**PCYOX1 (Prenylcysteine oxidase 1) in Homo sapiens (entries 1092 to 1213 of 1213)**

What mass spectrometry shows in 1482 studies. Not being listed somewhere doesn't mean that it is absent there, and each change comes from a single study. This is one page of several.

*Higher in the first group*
  DON vs untreated [human U937 promonocytic cells]: 1.4× (n=3)
  DON plus prostratin vs untreated [human U937 promonocytic cells]: 1.4× (n=3)
  reconditioning with whole blood vs decellularized [tissue-engineered human veins]: 3.1× (n=15)
  TA shRNA knockdown vs no knockdown, both with doxycycline for 9 days [human WaGa Merkel cell carcinoma cells]: 1.5× (n=3)
  aging vs control [human WI-38 fibroblast cells]: 3.6×

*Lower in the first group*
  riboflavin-deficient vs 1 µM riboflavin medium, 96 h [human A375 melanoma cells]: 3× (n=5)
  riboflavin-deficient vs 1 µM riboflavin medium, 144 h [human A375 melanoma cells]: 3.3× (n=5)
  SARS-CoV-2 infection vs mock [primary human brain astrocytes cultured from healthy cortical tissue]: 1.5× (n=3)
  HIV-1 and SARS-CoV-2 co-infection vs mock [primary human brain astrocytes cultured from healthy cortical tissue]: 1.4× (n=3)
  EBV infection (2 days) vs uninfected [primary B cells isolated from human peripheral blood and cultured]: 1.7× (n=3)
  EBV infection (7 days) vs uninfected [primary B cells isolated from human peripheral blood and cultured]: 2.7× (n=3)
  COVID-19 pneumonia vs healthy donors [Top14 abundant-protein-depleted blood plasma from adult humans]: 2.5× (n=10)
  rare dermatological genetic disease patients vs control patients [blood plasma from adult human patients with a rare dermatological genetic disease vs blood plasma from adult human control patients]: 2× (n=5)
  COVID-19 patients vs healthy controls [high-abundance-protein-depleted serum from adult humans]: 1.4× (n=7)
  3 months postpartum vs third trimester of pregnancy [serum from mothers in a mother-infant cohort]: 2.5× (n=22)
  ARDS vs healthy controls [serum from human adults]: 2.1× (n=5)
  triple-negative breast tumor vs matched adjacent non-tumor tissue [surgically resected breast tissue from patients with triple-negative breast cancer]: 3.1× (n=9)
  BT-549 triple-negative breast cancer cells vs non-tumorigenic MCF-10A cells [human BT-549 breast cancer cells vs human MCF-10A breast epithelial cells]: 2.7× (n=9)
  primary colorectal cancer tumour vs normal colon tissue [formalin-fixed paraffin-embedded tissue from colorectal cancer patients]: 1.6× (n=16)
  colorectal cancer tumor vs adjacent normal tissue [colon tissue from colorectal cancer patients]: 1.6× (n=45)
  colorectal adenocarcinoma vs matched benign colonic mucosa [colorectal adenocarcinoma tissue of colorectal cancer patients vs colonic mucosa of colorectal cancer patients]: 1.6× (n=15)
  neoplastic parenchyma vs histologically healthy acinar parenchyma [microdissected parenchymal regions of pancreas from pancreatic ductal adenocarcinoma patients]: 1.8× (n=9)
  LYSET knockout vs wild type [lysosomes purified from human HEK293T cells]: 2.3× (n=3)
  HNF4A DNA-binding domain deletion vs wild type, at day 9 [hepatic progenitor cells (day 9 of differentiation) derived from human embryonic stem cells]: 1.8× (n=4)
  HNF4A DNA-binding domain deletion vs wild type, at day 16 [immature hepatocytes (day 16 of differentiation) derived from human embryonic stem cells]: 2.5× (n=4)
  25 µM mitragynine (24 h) vs DMSO vehicle [human HT-29 colorectal adenocarcinoma cells]: 1.5× (n=5)
  iPSC 201B7 vs parental dermal fibroblasts [human induced pluripotent stem cells 201B7 vs human dermal fibroblasts HDF1388 in culture]: 5.8× (n=3)
  passage 0 vs day 17 of differentiation [human induced pluripotent stem cells differentiated into keratinocytes in culture]: 2× (n=5)
  erdafitinib-resistant vs parental [human JMSU1 bladder cancer cells]: 1.5× (n=3)
  chronic BRAF-inhibitor resistant vs parental, both DMSO-treated [human K029A melanoma cells]: 1.9× (n=3)
  chromophobe renal cell carcinoma tumour vs adjacent healthy kidney tissue [adjacent non-tumour kidney tissue from patients with chromophobe renal cell carcinoma]: 3.4× (n=10)
  hepatocellular carcinoma tumor vs adjacent non-tumor tissue [liver tissue from patients with hepatocellular carcinoma]: 2.1× (n=124)
  hepatocellular carcinoma tumor vs matched adjacent non-tumor tissue [liver tissue of hepatocellular carcinoma patients]: 1.6× (n=8)
  lymphocyte-rich hepatocellular carcinoma vs adjacent normal tissue [formalin-fixed paraffin-embedded liver tissue from patients with hepatocellular carcinoma]: 2× (n=13)
  severe alcohol-related hepatitis vs healthy liver [RIPA-soluble protein fraction of human liver tissue]: 1.7× (n=11)
  idiopathic pulmonary fibrosis vs control [lung tissue biopsies from adult patients]: 1.5× (n=11)
  lung tumor vs normal tumor-adjacent tissue [lung tissue of non-small cell lung cancer patients]: 2.1× (n=25)
  idiopathic pulmonary fibrosis vs non-ILD control [insoluble ECM fraction of human lung tissue]: 5.4× (n=5)
  large cell neuroendocrine carcinoma vs adenocarcinoma [early-stage non-small cell lung cancer tumours]: 1.3× (n=10)
  long-term estrogen-deprived (LTED) vs parental, both serum-starved and unstimulated [human MCF7 breast cancer cells]: 1.8× (n=3)
  long-term estrogen-deprived (LTED) cells in their own estrogen-free medium vs parental cells in normal medium [human MCF7 breast cancer cells]: 1.6× (n=3)
  long-term estrogen deprivation vs parental regular medium [human MCF7 breast cancer cells]: 1.5× (n=3)
  IFNγ (250 U/ml, 48 h) vs untreated [human MD55A3 melanoma cells]: quantified only in Untreated (n=2)
  Melbourne Medium vs conventional DMEM, both in 2D culture [human MDA-MB-231 breast cancer cells]: 2× (n=4)
  MDA-MB-231 triple-negative breast cancer cells vs non-tumorigenic MCF-10A cells [human MDA-MB-231 breast cancer cells vs human MCF-10A breast epithelial cells]: 1.5× (n=9)
  interferon gamma (M1 polarisation) vs M-CSF-only control [surface proteins of human monocyte-derived macrophages differentiated in culture from CD14+ blood monocytes]: 1.7× (n=2)
  M1 polarization (LPS + IFN-gamma) vs M2 polarization (IL-4 + IL-13) [in vitro polarized macrophages derived from blood monocytes of healthy donors]: 2.1× (n=3)
  baicalein vs control, both stimulated with TGF-β1 [human MRC-5 lung fibroblast cells]: 1.7× (n=3)
  signet ring carcinoma cells vs non-cancerous epithelial cells [laser-microdissected cells from formalin-fixed prostate tissue of a patient with signet ring cell carcinoma]: 1.9× (n=3)
  48 h after enzymatic dissociation vs undissociated monolayer [human induced pluripotent stem cell-derived retinal pigment epithelium monolayers]: 1.5× (n=3)
  enlarged cells vs contact-inhibited cells, both in palbociclib for 6 days [human RPE1 cells arrested in G1 with palbociclib]: 1.5× (n=3)
  periprosthetic joint infection vs non-infectious arthroplasty failure [sonicate fluid from arthroplasty components removed at revision surgery from people]: 3.4× (n=24)
  32 °C vs 37 °C in CPSF6 knockdown cells [human U-2 OS osteosarcoma cells]: 1.6× (n=4)
  olaparib vs DMSO, both ARH3 knockout with 90 min H2O2 [chromatin fraction of human U2OS ARH3 knockout cells]: 1.5× (n=4)

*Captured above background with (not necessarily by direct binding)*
  ILS-1 probe with UV crosslinking vs DMSO [avidin pull-downs of the soluble fraction from human A549 cells]: 2.3× (n=6)
  ILS-2 probe vs DMSO [avidin pull-downs of the soluble fraction from human A549 cells]: 2.4× (n=6)
  HA-calnexin pull-down vs HA tag alone, mock-infected [anti-HA pull-downs from human A549 cells constitutively expressing HA-tagged proteins]: quantified only in CNX mock (n=4)
  calnexin-HA pull-down vs untagged-cell pull-down, mock-infected [anti-HA pull-downs of ER-enriched post-mitochondrial fractions from human A549 cells]: 9× (n=6)
  VU439 probe vs vehicle (DMSO) [streptavidin-enriched cross-linked proteins from doxycycline-inducible human CFBE41o- bronchial epithelial cells expressing F508del CFTR]: 3.4× (n=4)
  x-alk-IAA probe with UV vs DMSO vehicle [neutravidin pull-downs of clicked probe-labeled proteins from human epithelial cancer cells]: quantified only in x-alk-IAA UV (n=4)
  x-alk-IAA probe with UV vs without UV [neutravidin pull-downs of clicked probe-labeled proteins from human epithelial cancer cells]: 11× (n=4)
  x-alk-TA probe with UV vs without UV [neutravidin pull-downs of clicked probe-labeled proteins from human epithelial cancer cells]: 9.2× (n=4)
  SLC12A6 pull-down vs GFP-SH control pull-down [Strep-Tactin pull-downs from human HEK293 cells with doxycycline-induced tagged protein expression]: quantified only in SLC12A6 bait (n=2)
  10 uM Rabazi probe vs 10 uM rabeprazole without azide [probe-labelling pull-downs from human HEK293 MSR cells]: 5.3× (n=3)
  TMEM192-3xHA vs TMEM192-2xFLAG IP, in parental cells [lysosome immunoprecipitations from human 293T cells expressing tagged TMEM192]: 4.4× (n=4)
  TMEM192-3xHA vs TMEM192-2xFLAG IP, in TECPR2 mutant cells [lysosome immunoprecipitations from human 293T cells expressing tagged TMEM192]: 6.7× (n=4)
  GPER1-APEX2 proximity labelling vs APEX2-NES control [streptavidin pull-downs of biotinylated proteins from human HEK293T cells transiently expressing APEX2 fusion proteins]: quantified only in GPER1-APEX2 (n=3)
  GPER1-APEX2 with estradiol vs APEX2-NES control [streptavidin pull-downs of biotinylated proteins from human HEK293T cells transiently expressing APEX2 fusion proteins]: quantified only in GPER1-APEX2 + E2 (n=3)
  PLD3-FLAG pull-down vs untagged PLD3 control [anti-FLAG pull-downs from human HEK293T cells co-expressing PLD3 and FICD]: 12× (n=3)
  EMC1-myc (Bpa variants) pull-down vs empty vector control [anti-myc pull-downs from human HEK293T cells]: 3.5× (n=4)
  ER-tag anti-HA IP vs control-tag IP [human HEK293T cells expressing EMC3-mScarlet epitope-tag constructs]: 27× (n=3)
  TLR7 probe vs IgG control [streptavidin pull-downs of cell-surface proximity-labelled human MEL562 melanoma cells]: 5.3× (n=3)
  IFNAR1-TurboID vs Lyn11-GFP-TurboID, both with IFN-α2 for 20 min [streptavidin pull-downs of biotinylated proteins from human MRC-5/hTERT lung fibroblasts expressing TurboID fusions]: quantified only in IFNAR1 20 min (n=3)
  IFNAR1-TurboID vs Lyn11-GFP-TurboID, both with IFN-α2 for 60 min [streptavidin pull-downs of biotinylated proteins from human MRC-5/hTERT lung fibroblasts expressing TurboID fusions]: quantified only in IFNAR1 60 min (n=3)
  probe 1 vs Navtemadlin alone without probe [streptavidin-enriched proteins from human SJSA-1 cells photo-crosslinked with clickable probes]: quantified only in Probe 1 (n=4)
  probe 2 vs Navtemadlin alone without probe [streptavidin-enriched proteins from human SJSA-1 cells photo-crosslinked with clickable probes]: quantified only in Probe 2 (n=4)
  OB-b3 probe (1 µM) vs null probe (20 µM) [biotin-azide Neutravidin pull-downs of photo-crosslinked probe-labelled proteins from human SJSA-1 cells]: 5.3× (n=4)
  OP-1 probe (10 µM) vs null probe (20 µM) [biotin-azide Neutravidin pull-downs of photo-crosslinked probe-labelled proteins from human SJSA-1 cells]: 7× (n=4)
  PP-2 probe (5 µM) vs null probe (20 µM) [biotin-azide Neutravidin pull-downs of photo-crosslinked probe-labelled proteins from human SJSA-1 cells]: 7.4× (n=4)
  OB-b3 probe vs parent compound OB-b alone [streptavidin-type (NeutrAvidin) enrichment of probe-labelled proteins from human SJSA-1 cells]: quantified only in probe (n=4)
  probe PP-2 vs parent compound without probe [biotin-neutravidin enrichments of photo-crosslinked, clicked proteins from human SJSA-1 osteosarcoma cells]: quantified only in probe (n=4)

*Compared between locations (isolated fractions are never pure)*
  embryonal carcinoma cells vs foreskin fibroblasts [Homo sapiens]: 2.8× lower (n=3)
  late vs early endosomes, infected without amphotericin B [Homo sapiens A549 cells]: 5.2× higher (n=3)
  adipocyte-fraction EVs vs stromal vascular fraction EVs [Homo sapiens extracellular vesicles]: 4.5× higher (n=11)
  primary adipocytes vs stromal vascular fraction [Homo sapiens]: 1.7× higher (n=7)
  anion exchange early peak vs protein extract [guanidine-HCl extracts of thoracic aortic aneurysm tissue from patients]: 2× lower (n=3)
  anion exchange late peak vs early peak [guanidine-HCl extracts of thoracic aortic aneurysm tissue from patients]: 2.7× higher (n=3)
  EV-rich SEC fraction vs bulk protein SEC fraction [Homo sapiens ascites]: 5.9× higher (n=12)
  extracellular vesicles vs neat plasma [Homo sapiens blood plasma]: 3.6× higher (n=2, technical repeats)
  density fraction 4 (endo-lysosomal-enriched EVs) vs fraction 1 (plasma membrane-enriched EVs) [extracellular vesicles isolated by density gradient from postmortem brain tissue of individuals with Alzheimer's disease]: 1.8× higher (n=8)
  density fraction 7 (mitochondria-enriched EVs) vs fraction 4 (endo-lysosomal-enriched EVs) [extracellular vesicles isolated by density gradient from postmortem brain tissue of individuals with Alzheimer's disease]: 1.8× higher (n=8)
  density fraction 8 vs fraction 1 [extracellular vesicles isolated by density gradient from postmortem brain tissue of individuals with Alzheimer's disease]: 2.7× higher (n=5)
  membrane/organelle fraction vs cytosol, resting cells [Homo sapiens CD4+ T cells]: 5.4× higher (n=3)
  isolated cerebral vessels vs bulk cortical tissue [cortical brain tissue of healthy adult humans]: 3.7× higher (n=4)
  embryonic stem cells vs foreskin fibroblasts [Homo sapiens]: 8.3× lower (n=3)
  epithelium overlying fibroblastic foci vs IPF alveoli [laser-capture microdissected formalin-fixed lung tissue from humans]: 1.7× lower (n=11)
  FOXJ1-positive vs FOXJ1-negative epithelium [laser-microdissected epithelial cells from human fallopian tube lesions and high-grade serous carcinoma]: 1.9× lower (n=25)
  fibroblasts vs embryonic stem cells [Homo sapiens]: 3.2× higher (n=3)
  fibroblastic focus vs adjacent alveoli [Homo sapiens]: 2.4× lower (n=6)
  fibroblastic foci vs IPF alveoli [laser-capture microdissected formalin-fixed lung tissue from humans]: 1.9× lower (n=12)
  fibroblasts vs iPSCs [Homo sapiens]: 2.4× higher (n=3)
  foreskin fibroblasts vs H9 embryonic stem cells [Homo sapiens]: 1.4× higher (n=3)
  foreskin fibroblasts vs HS980 embryonic stem cells [Homo sapiens]: 1.7× higher (n=3)
  nuclear vs cytoplasmic fraction, mock-infected [Homo sapiens foreskin fibroblasts]: 10× lower (n=3)
  HBMEC/ciB vs hCMEC/D3 plasma membrane [Homo sapiens plasma membrane]: 1.6× higher (n=3)
  HCT116 vs HCT15 cells, both with BSA vehicle [Homo sapiens]: 1.6× lower (n=6)
  nuclear fraction vs cytoplasmic fraction [Homo sapiens HEK293F cells]: 4.1× lower (n=4)
  microsomes vs cell lysate [human HEK293T cells expressing cleavable epitope-tagged REEP5]: 1.9× higher (n=3)
  microsomes vs cell lysate [human HEK293T cells expressing cleavable epitope-tagged SEC61b]: 2.1× higher (n=3)
  hepatic stellate cells vs hepatocytes [Homo sapiens]: 2.4× lower (n=3)
  HepG2 cells vs PH5CH hepatocytes [Homo sapiens]: 5.3× higher (n=3)
  Huh-7 Lunet hepatoma cells vs HEK293 cells [Homo sapiens]: 6.4× higher (n=4)
  KURAMOCHI vs NIHOVCAR3 cells [Homo sapiens]: 2.1× higher (n=6)
  liver sinusoidal endothelial cells vs hepatocytes [Homo sapiens]: 8.8× lower (n=3)
  MoVes vs small EVs [extracellular vesicles from human MDA-MB-231 breast cancer cells]: 19× higher (n=3)
  stroma vs tumor epithelium [Homo sapiens]: 1.5× lower (n=15)
  PC3 vs 22RV1 cells, both vehicle controls in full medium [Homo sapiens]: 2× higher (n=2)
  SCC-25 cells vs HSC-6 cells [Homo sapiens]: 2.1× higher (n=3)
  skull vs vertebra [Homo sapiens]: 1.6× higher (n=15)
  fibroblast-like synoviocytes vs mesenchymal stromal cells [Homo sapiens]: 2.4× higher (n=5)
  synovial fluid vs blood plasma [Homo sapiens]: 1.5× lower (n=9)

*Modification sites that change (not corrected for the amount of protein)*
  K284 acetylation (Q9UHG3): HDAC3 knockout with catalytically inactive HDAC3 vs wild type [human HAP1 cells]: 1.6× higher (n=3)